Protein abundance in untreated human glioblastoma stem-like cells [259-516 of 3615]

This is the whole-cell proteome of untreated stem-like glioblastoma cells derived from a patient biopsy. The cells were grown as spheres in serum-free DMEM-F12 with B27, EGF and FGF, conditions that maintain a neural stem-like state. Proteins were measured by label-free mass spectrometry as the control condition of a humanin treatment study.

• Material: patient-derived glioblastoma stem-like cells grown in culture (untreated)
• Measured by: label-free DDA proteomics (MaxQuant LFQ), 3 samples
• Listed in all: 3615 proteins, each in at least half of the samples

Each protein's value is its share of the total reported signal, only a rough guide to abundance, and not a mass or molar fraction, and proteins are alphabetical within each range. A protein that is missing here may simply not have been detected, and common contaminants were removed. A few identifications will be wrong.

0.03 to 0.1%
• AARS1 [P49588]
• ACLY [P53396]
• ACTN4 [O43707]
• ACTR3 [P61158]
• ADH5 [P11766]
• AGK [Q53H12]
• AHCY [P23526]
• AIFM1 [O95831]
• ANP32B [Q92688]
• ANP32E [Q9BTT0]
• ANXA2/ANXA2P2 [P07355]
• ANXA5 [P08758]
• ANXA6 [P08133]
• APRT [P07741]
• ARF1 [P84077]
• ARF4 [P18085]
• ARF5 [P84085]
• ATAD3A [Q9NVI7]
• ATIC [P31939]
• B2M [P61769]
• BCAT1 [P54687]
• BCLAF1 [Q9NYF8]
• BTF3 [P20290]
• CACYBP [Q9HB71]
• CALU [O43852]
• CAND1 [Q86VP6]
• CAPZA1 [P52907]
• CAPZB [P47756]
• CARHSP1 [Q9Y2V2]
• CBR3 [O75828]
• CBS [P35520]
• CCAR2 [Q8N163]
• CCT3 [P49368]
• CCT4 [P50991]
• CCT8 [P50990]
• CDK12 [Q9NYV4]
• CDKN2A/CDKN2B [P42771]
• CIRBP [Q14011]
• CLIC1 [O00299]
• CNP [P09543]
• CNPY2 [Q9Y2B0]
• COLGALT1 [Q8NBJ5]
• COMT [P21964]
• CORO1C [Q9ULV4]
• COX4I1 [P13073]
• COX5A [P20674]
• CPSF6 [Q16630]
• CSTB [P04080]
• CTSD [P07339]
• CYB5B [O43169]
• CYC1 [P08574]
• DAZAP1 [Q96EP5]
• DBN1 [Q16643]
• DDOST [P39656]
• DDT/DDTL [P30046]
• DDX1 [Q92499]
• DDX12P/DDX11L8/DDX11 [Q92771]
• DDX39B [Q13838]
• DDX3X [O00571]
• DNAJA1 [P31689]
• DPY30 [Q9C005]
• DYNC1H1 [Q14204]
• DYNLL1/DYNLL2 [P63167]
• EIF1 [P41567]
• EIF2S1 [P05198]
• EIF3F [O00303]
• EIF3M [Q7L2H7]
• ELAVL1 [Q15717]
• ELOC [Q15369]
• ENOPH1 [Q9UHY7]
• ERP29 [P30040]
• FDPS [P14324]
• FEN1 [P39748]
• FH [P07954]
• FKBP1A [P62942]
• FKBP3 [Q00688]
• FLNA [P21333]
• FSCN1 [Q16658]
• FUS [P35637]
• G3BP1 [Q13283]
• G3BP2 [Q9UN86]
• GART [P22102]
• GATD3 [P0DPI2]
• GDI2 [P50395]
• GGH [Q92820]
• GLOD4 [Q9HC38]
• GRHPR [Q9UBQ7]
• GTF2I [P78347]
• HADHB [P55084]
• HDHD5 [Q9BXW7]
• HLA-A [P04439]
• HMGA1 [P17096]
• HMGB3 [O15347]
• HMGCS1 [Q01581]
• HNRNPA0 [Q13151]
• HNRNPDL [O14979]
• HNRNPF [P52597]
• HNRNPH3 [P31942]
• HSPA1B/HSPA1A [P0DMV9]
• HSPA4 [P34932]
• IDH1 [O75874]
• IDH2 [P48735]
• ILF2 [Q12905]
• ILF3 [Q12906]
• IMMT [Q16891]
• IMPDH2 [P12268]
• IPO5 [O00410]
• IPO7 [O95373]
• JPT1 [Q9UK76]
• KHSRP [Q92945]
• KPNA2 [P52292]
• LAMP1 [P11279]
• LGALS1 [P09382]
• LMAN2 [Q12907]
• LRPPRC [P42704]
• LTA4H [P09960]
• MACROH2A1 [O75367]
• MAP1S [Q66K74]
• MARCKSL1 [P49006]
• MAT2A [P31153]
• MCM7 [P33993]
• MEX3D [Q86XN8]
• MPST [P25325]
• MSN [P26038]
• MT-CO2 [P00403]
• MTHFD1 [P11586]
• MTPN [P58546]
• MYH9 [P35579]
• MYL12A/MYL12B/MYL9 [P19105]
• NASP [P49321]
• NDUFAB1 [O14561]
• NEDD8 [Q15843]
• NIPSNAP1 [Q9BPW8]
• NPEPPS [P55786]
• NUDC [Q9Y266]
• NUDT21 [O43809]
• OLA1 [Q9NTK5]
• OXCT1 [P55809]
• PAICS [P22234]
• PCMT1 [P22061]
• PHB2 [Q99623]
• PPA1 [Q15181]
• PRDX3 [P30048]
• PRDX4 [Q13162]
• PRDX5 [P30044]
• PRPF8 [Q6P2Q9]
• PSAT1 [Q9Y617]
• PSMA1 [P25786]
• PSMA5 [P28066]
• PSMA6 [P60900]
• PSMA7 [O14818]
• PSMB1 [P20618]
• PSMB2 [P49721]
• PSMC1 [P62191]
• PSMD1 [Q99460]
• PSMD7 [P51665]
• PSME1 [Q06323]
• PSME2 [Q9UL46]
• PYGL [P06737]
• QKI [Q96PU8]
• RAB11B [Q15907]
• RAB1B/RAB1C [Q9H0U4]
• RAB2A/RAB2B [P61019]
• RAB7A [P51149]
• RACK1 [P63244]
• RANGAP1 [P46060]
• RASL11B [Q9BPW5]
• RBL1 [P28749]
• RBM3 [P98179]
• RCN2 [Q14257]
• RHOA [P61586]
• RLBP1 [P12271]
• RPA2 [P15927]
• RPA3 [P35244]
• RPL10 [P27635]
• RPL10A [P62906]
• RPL13 [P26373]
• RPL14 [P50914]
• RPL15 [P61313]
• RPL18 [Q07020]
• RPL18A [Q02543]
• RPL19 [P84098]
• RPL21 [P46778]
• RPL24 [P83731]
• RPL27 [P61353]
• RPL28 [P46779]
• RPL3 [P39023]
• RPL34 [P49207]
• RPL35 [P42766]
• RPL35A [P18077]
• RPL36 [Q9Y3U8]
• RPL4 [P36578]
• RPL6 [Q02878]
• RPL7 [P18124]
• RPL7A [P62424]
• RPL9 [P32969]
• RPN1 [P04843]
• RPS11 [P62280]
• RPS15A [I3L246]
• RPS21 [P63220]
• RPS23 [P62266]
• RPS26/RPS26P11 [P62854]
• RPS27 [P42677]
• RPS29 [P62273]
• RPS8 [P62241]
• RPS9 [P46781]
• RTCB [Q9Y3I0]
• RTN3 [O95197]
• RTN4 [Q9NQC3]
• RTRAF [Q9Y224]
• RUVBL1 [Q9Y265]
• SCARB2 [Q14108]
• SEPTIN2 [Q15019]
• SGTA [O43765]
• SH3D19 [Q5HYK7]
• SKP1 [P63208]
• SND1 [Q7KZF4]
• SNRPA [P09012]
• SNRPA1 [P09661]
• SNRPC [P09234]
• SNRPD1 [P62314]
• SNRPD3 [P62318]
• SNRPE [P62304]
• SNRPG/SNRPGP15 [P62308]
• SNU13 [A0A3B3IUA2]
• SPTAN1 [A0A0D9SFF6]
• SRP9 [P49458]
• SRSF10 [O75494]
• SRSF2 [Q01130]
• STIP1 [P31948]
• TALDO1 [P37837]
• TARDBP [Q13148]
• TARS1 [P26639]
• TBCA [O75347]
• TCP1 [P17987]
• TLN1 [Q9Y490]
• TMED10 [P49755]
• TMX1 [Q9H3N1]
• TNPO1 [Q92973]
• TOMM34 [Q15785]
• TRA2B [P62995]
• TRIM28 [Q13263]
• TSN [Q15631]
• TTLL12 [Q14166]
• U2AF1 [Q01081]
• U2AF2 [P26368]
• UBE2D3/UBE2D2 [P61077]
• UBE2V1 [Q13404]
• UGDH [O60701]
• UQCRC1 [P31930]
• UQCRH [P07919]
• VARS1 [P26640]
• VDAC1 [P21796]
• VDAC2 [P45880]
• WARS1 [P23381]
• WDR77 [Q9BQA1]
• XPO1 [O14980]
• YWHAH [Q04917]